Mus musculus Ercc6l2 DNA excision repair protein ERCC-6-like 2

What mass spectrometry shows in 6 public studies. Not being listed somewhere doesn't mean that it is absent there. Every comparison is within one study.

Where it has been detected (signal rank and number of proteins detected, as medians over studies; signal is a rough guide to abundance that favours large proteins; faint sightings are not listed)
* B cells | no. 3700 of 7500 (1 study)
* embryonic stem cells | no. 4700 of 7200 (1 study)
* brain | no. 5400 of 8300 (1 study)

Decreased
* medium from Atg7 knockout adipocytes vs medium from wild type adipocytes, both on high-fat diet [medium conditioned for 24 h by gonadal white adipose tissue adipocytes from high-fat-diet-fed mice]: 7.8× (n=4)
* HDAC1 knockout vs wild type, under classical Th2 polarisation [in vitro polarised CD4+ T cells from spleen and lymph nodes of mice]: 1.4× (n=4)

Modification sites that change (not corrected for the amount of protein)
* S917 and/or S920 phosphorylation (Q9JIM3): JAK2 V617F vs wild-type JAK2, both untreated [mouse Ba/F3 pro-B cells expressing JAK2]: 1.9× higher (n=4)
* S917 and/or S920 phosphorylation (Q9JIM3): ruxolitinib and EPO vs EPO alone, wild-type JAK2 [mouse Ba/F3 pro-B cells expressing JAK2]: 1.8× higher (n=4)